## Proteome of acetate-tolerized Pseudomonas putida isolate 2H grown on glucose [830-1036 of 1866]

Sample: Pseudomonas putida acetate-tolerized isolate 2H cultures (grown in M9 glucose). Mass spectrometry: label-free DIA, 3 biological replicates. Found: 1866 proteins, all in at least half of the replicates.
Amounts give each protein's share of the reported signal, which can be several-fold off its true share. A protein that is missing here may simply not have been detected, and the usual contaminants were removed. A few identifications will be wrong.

gene	protein	share (%)	found_in
era	GTPase Era	0.017	3/3
PP_5112	Zinc protease, putative	0.017	3/3
chrR	Quinone reductase	0.017	3/3
glgP	Alpha-1,4 glucan phosphorylase	0.017	3/3
PP_1078	ABC transporter, ATP-binding protein, putative	0.017	3/3
dctA	C4-dicarboxylate transport protein	0.017	3/3
PP_0658	Homocysteine S-methyltransferase family protein	0.017	3/3
queA	S-adenosylmethionine:tRNA ribosyltransferase-isomerase	0.017	3/3
PP_0166	HlyD family secretion protein	0.016	3/3
mnmA	tRNA-specific 2-thiouridylase MnmA	0.016	3/3
PP_3127	Exopolysaccharide transport protein, putative	0.016	3/3
PP_0111	Sco1/SenC family protein	0.016	3/3
cspA-1	Cold shock protein CspA	0.016	3/3
ssuF	Organosulfonate utilization protein SsuF	0.016	3/3
PP_2936	ABC transporter, ATP-binding protein	0.016	3/3
PP_1060	Glutamate synthase, large subunit, putative	0.016	3/3
nudE	ADP compound hydrolase	0.016	3/3
PP_3091	ImcF-like family protein	0.016	3/3
lptA	Lipopolysaccharide export system protein LptA	0.016	3/3
PP_0725	TPR domain protein	0.016	3/3
PP_0574	DNA-binding response regulator, LuxR family	0.016	3/3
PP_0396	UPF0229 protein PP_0396	0.016	3/3
PP_2132	Universal stress protein	0.016	3/3
PP_1348	MutT/nudix family protein/thiamine-phosphate pyrophosphorylase, putative	0.016	3/3
ttg2A	Toluene tolerance ABC efflux transporter, ATP-binding protein	0.016	3/3
PP_5392	Beta-propeller fold lactonase family protein	0.016	3/3
trpG	Anthranilate synthase, component II	0.016	3/3
PP_0599	PqiB family protein	0.015	3/3
PP_1763	Oxidoreductase, short chain dehydrogenase/reductase family	0.015	3/3
PP_0482	Ferroxidase	0.015	3/3
PP_4642	Cyclic diguanosine monophosphate-binding protein	0.015	3/3
PP_4937	Toluene tolerance protein	0.015	3/3
sbcC	Exonuclease SbcC	0.015	3/3
PP_4517	YecA family protein	0.015	3/3
PP_1987	Methlytransferase, UbiE/COQ5 family	0.015	3/3
PP_4054	DUF2934 domain-containing protein	0.015	3/3
bioD	ATP-dependent dethiobiotin synthetase BioD	0.015	3/3
PP_0956	Phosphatase, YrbI family	0.015	3/3
PP_3699	Uncharacterized protein	0.015	3/3
PP_2933	Glutathione S-transferase family protein	0.015	3/3
pdxJ	Pyridoxine 5'-phosphate synthase	0.015	3/3
glpK	Glycerol kinase	0.015	3/3
PP_0382	Carbon-nitrogen hydrolase family protein	0.015	3/3
PP_2084	Putative 4-hydroxy-4-methyl-2-oxoglutarate aldolase	0.015	3/3
PP_0949	Nucleotide-binding protein PP_0949	0.015	3/3
betA	Oxygen-dependent choline dehydrogenase	0.015	3/3
PP_5378	Cytochrome c family protein	0.015	3/3
hflD	High frequency lysogenization protein HflD homolog	0.015	3/3
PP_3765	Transcriptional regulator MvaT, P16 subunit, putative	0.015	3/3
ttg2D	Toluene-tolerance protein	0.015	3/3
hsdR	Type I restriction-modification system, R subunit	0.015	3/3
PP_1720	Alcohol dehydrogenase, zinc-containing	0.015	3/3
rnk	Nucleoside diphosphate kinase regulator	0.015	3/3
PP_4277	Transcriptional regulator, GntR family	0.015	3/3
PP_4223	Diaminobutyrate-2-oxoglutarate transaminase	0.014	3/3
PP_0202	CBS domain protein	0.014	3/3
phoP	Transcriptional regulatory protein PhoP	0.014	3/3
PP_4639	CobW/P47K family protein	0.014	3/3
fmt	Methionyl-tRNA formyltransferase	0.014	3/3
PP_1726	ABC transporter, periplasmic binding protein	0.014	3/3
csrA	Translational regulator CsrA	0.014	3/3
gcvT	Aminomethyltransferase	0.014	3/3
PP_0165	GGDEF domain protein	0.014	3/3
PP_2536	Glutathione S-transferase family protein	0.014	3/3
PP_1302	GTP cyclohydrolase 1 type 2 homolog	0.014	3/3
ribE-1	Riboflavin synthase, alpha subunit	0.014	3/3
prfA	Peptide chain release factor 1	0.014	3/3
PP_0259	Hydrolase, haloacid dehalogenase-like family	0.014	3/3
infA	Translation initiation factor IF-1	0.014	3/3
coaBC	Phosphopantothenoylcysteine decarboxylase/phosphopantothenate--cysteine ligase	0.014	3/3
PP_3957	Choline/carnitine/betaine transporter family protein	0.014	3/3
hemF	Oxygen-dependent coproporphyrinogen-III oxidase	0.014	3/3
ilvA-2	L-threonine dehydratase	0.014	3/3
PP_4583	Peptidase, putative	0.014	3/3
fliS	Flagellar biosynthetis protein FliS	0.014	3/3
murD	UDP-N-acetylmuramoylalanine--D-glutamate ligase	0.014	3/3
rsmG	Ribosomal RNA small subunit methyltransferase G	0.014	3/3
pdxH	Pyridoxine/pyridoxamine 5'-phosphate oxidase	0.014	3/3
rimP	Ribosome maturation factor RimP	0.014	3/3
ggt-2	Gamma-glutamyltransferase	0.014	3/3
PP_1790	Acylneuraminate cytidylyltransferase, putative	0.014	3/3
PP_1816	Alcohol dehydrogenase, zinc-containing	0.014	3/3
PP_2442	UPF0502 protein PP_2442	0.014	3/3
rsmA	Ribosomal RNA small subunit methyltransferase A	0.014	3/3
pepP	Aminopeptidase P II	0.014	3/3
selA	L-seryl-tRNA(Sec) selenium transferase	0.014	3/3
hisF	Imidazole glycerol phosphate synthase subunit HisF	0.014	3/3
astD	N-succinylglutamate 5-semialdehyde dehydrogenase	0.014	3/3
PP_4911	ABC-type transport auxiliary lipoprotein component domain-containing protein	0.014	3/3
pyrR	Transcriptional regulator PyrR	0.014	3/3
ribD	Riboflavin biosynthesis protein RibD	0.014	3/3
PP_4682	Lipoprotein, putative	0.014	3/3
nadK	NAD kinase	0.014	3/3
secF	Protein-export membrane protein SecF	0.014	3/3
PP_4802	UPF0250 protein PP_4802	0.014	3/3
PP_0395	Type IV piliation protein	0.014	3/3
PP_4563	S1 motif domain-containing protein	0.014	3/3
PP_1066	Sigma-54 dependent response regulator	0.014	3/3
malQ	4-alpha-glucanotransferase	0.013	3/3
tolQ	Biopolymer transport protein TolQ	0.013	3/3
dacB	D-alanyl-D-alanine carboxypeptidase	0.013	3/3
PP_3530	S-ureidoglycine aminohydrolase	0.013	3/3
PP_1983	Sensory box protein	0.013	3/3
nusB	Transcription antitermination protein NusB	0.013	3/3
PP_4198	OmpA family protein	0.013	3/3
PP_0283	Amino acid ABC transporter, ATP-binding protein	0.013	3/3
hmp	Flavohemoprotein	0.013	3/3
PP_2396	DUF4174 domain-containing protein	0.013	3/3
nfuA	Fe/S biogenesis protein NfuA	0.013	3/3
trmA	tRNA/tmRNA (uracil-C(5))-methyltransferase	0.013	3/3
xthA	Exodeoxyribonuclease III	0.013	3/3
PP_4959	Sensory box protein/response regulator	0.013	3/3
PP_2144	Transcriptional regulator, TetR family	0.013	3/3
PP_1659	Cytochrome C	0.013	3/3
mvaB	Hydroxymethylglutaryl-CoA lyase	0.013	3/3
PP_0982	Lipopolysaccharide export system permease protein LptF	0.013	3/3
gshA	Glutamate--cysteine ligase	0.013	3/3
PP_0203	Tabtoxinine-beta-lactam limiting dipeptidase, putative	0.013	3/3
PP_0888	Response regulator	0.013	3/3
PP_3768	Shikimate 5-dehydrogenase/quinate 5-dehydrogenase family protein	0.013	3/3
copA	Copper resistance protein A	0.013	3/3
PP_3649	Transcriptional regulator, GntR family	0.013	3/3
gcvH2	Glycine cleavage system H protein 2	0.013	3/3
PP_1235	AhpC/TSA family protein	0.013	3/3
PP_0116	Lipoprotein, putative	0.013	3/3
PP_1866	Phospho-2-dehydro-3-deoxyheptonate aldolase, class II	0.012	3/3
rlmJ	Ribosomal RNA large subunit methyltransferase J	0.012	3/3
gacA	DNA-binding response regulator GacA	0.012	3/3
PP_3431	ThiJ/PfpI family protein	0.012	3/3
lnt	Apolipoprotein N-acyltransferase	0.012	3/3
PP_2432	Oxygen-insensitive NAD(P)H nitroreductase	0.012	3/3
pntB	NAD(P) transhydrogenase subunit beta	0.012	3/3
PP_2486	NADH-dependent flavin oxidoreductase, Oye family	0.012	3/3
PP_1068	Amino acid ABC transporter, ATP-binding protein	0.012	3/3
PP_3128	Exopolysaccharide biosynthesis/transport protein, putative	0.012	3/3
cadA-2	Cadmium translocating P-type ATPase	0.012	3/3
PP_4575	Urea amidolyase-related protein	0.012	3/3
PP_3099	Uricase/urate oxidase	0.012	3/3
astB	N-succinylarginine dihydrolase	0.012	3/3
fkpB	Peptidyl-prolyl cis-trans isomerase	0.012	3/3
PP_1510	Carboxyvinyl-carboxyphosphonate phosphorylmutase, putative	0.012	3/3
rsmC	Ribosomal RNA small subunit methyltransferase C	0.012	3/3
PP_1261	D-isomer specific 2-hydroxyacid dehydrogenase family protein	0.012	3/3
PP_3288	Universal stress protein family	0.012	3/3
PP_0002	Uncharacterized protein PP_0002	0.012	3/3
PP_4919	MutT/nudix family protein	0.012	3/3
hupA	DNA-binding protein HU-alpha	0.012	3/3
PP_4315	Phenazine biosynthesis protein, PhzF family	0.012	3/3
apeB	Probable M18 family aminopeptidase 2	0.012	3/3
PP_3156	Universal stress protein family	0.012	3/3
panB	3-methyl-2-oxobutanoate hydroxymethyltransferase	0.012	3/3
PP_2488	Succinic-semialdehyde dehydrogenase, putative	0.012	3/3
rlmB	23S rRNA (guanosine-2'-O-)-methyltransferase RlmB	0.012	3/3
PP_4737	D-lactate dehydrogenase, putative	0.012	3/3
PP_1190	DUF1456 family protein	0.012	3/3
PP_1901	UPF0434 protein PP_1901	0.012	3/3
PP_3547	Oxidoreductase, short chain dehydrogenase/reductase family	0.012	3/3
PP_2680	Aldehyde dehydrogenase family protein	0.012	3/3
hutC	Histidine utilization repressor	0.012	3/3
PP_4104	Glutathione S-transferase family protein	0.011	3/3
PP_1838	Sulfatase N-terminal domain-containing protein	0.011	3/3
ribF	Riboflavin biosynthesis protein	0.011	3/3
cspD	Cold-shock protein CspD	0.011	3/3
PP_0939	Carbon-nitrogen hydrolase family protein	0.011	3/3
PP_3406	Acetyltransferase, GNAT family	0.011	3/3
PP_1232	Putative beta-barrel assembly-enhancing protease	0.011	3/3
cti	Esterified fatty acid cis/trans isomerase	0.011	3/3
mioC	MioC protein	0.011	3/3
mnmE	tRNA modification GTPase MnmE	0.011	3/3
cheB1	Protein-glutamate methylesterase/protein-glutamine glutaminase of group 1 operon	0.011	3/3
PP_0501	NAD-dependent epimerase/dehydratase family protein	0.011	3/3
PP_2037	Aldolase, putative	0.011	3/3
PP_3232	Acetyltransferase, GNAT family	0.011	3/3
acoB	Acetoin dehydrogenase, beta subunit	0.011	3/3
PP_1894	Glutathione S-transferase family protein	0.011	3/3
PP_2081	Putative phosphoenolpyruvate synthase regulatory protein	0.011	3/3
PP_0820	Acetyltransferase, GNAT family	0.011	3/3
nuoH	NADH-quinone oxidoreductase subunit H	0.011	3/3
PP_4483	Basic amino acid ABC transporter, ATP-binding protein	0.011	3/3
PP_2379	Sco1/SenC family protein	0.011	3/3
cheY	Chemotaxis protein CheY	0.011	3/3
PP_1941	HTH tetR-type domain-containing protein	0.011	2/3
ttcA	tRNA-cytidine(32) 2-sulfurtransferase	0.011	3/3
PP_3706	ATP-grasp fold RimK-type domain-containing protein	0.011	3/3
PP_2220	C4-type zinc finger protein, DksA/TraR family	0.011	3/3
ccmE	Cytochrome c-type biogenesis protein CcmE	0.011	3/3
cysE	Serine O-acetyltransferase	0.011	3/3
cyaY	Iron-sulfur cluster assembly protein CyaY	0.011	3/3
prmB	50S ribosomal protein L3 glutamine methyltransferase	0.011	3/3
mscL	Large-conductance mechanosensitive channel	0.011	3/3
PP_0973	Nucleoid-associated protein PP_0973	0.011	3/3
ccoO-2	Cytochrome c oxidase, cbb3-type, subunit II	0.011	3/3
metN1	Methionine import ATP-binding protein MetN 1	0.011	3/3
PP_4720	RNA binding protein	0.011	3/3
ttgC	Probable efflux pump outer membrane protein TtgC	0.011	3/3
lpd3	Dihydrolipoyl dehydrogenase	0.011	3/3
PP_1646	Thioredoxin, putative	0.011	3/3
PP_4910	Histidine kinase	0.011	3/3
pcaR	Pca regulon regulatory protein	0.011	3/3
ivd	Isovaleryl-CoA dehydrogenase	0.011	3/3
PP_1756	DUF2059 domain-containing protein	0.011	3/3
PP_3157	Inositol monophosphatase family protein	0.011	3/3
rubB	Rubredoxin reductase	0.011	3/3
PP_2827	Alcohol dehydrogenase, zinc-containing	0.011	3/3
pcaB	3-carboxy-cis,cis-muconate cycloisomerase	0.011	3/3
PP_1476	YaeQ family protein	0.011	3/3
PP_1793	Glycosyl transferase, group 2 family protein	0.011	3/3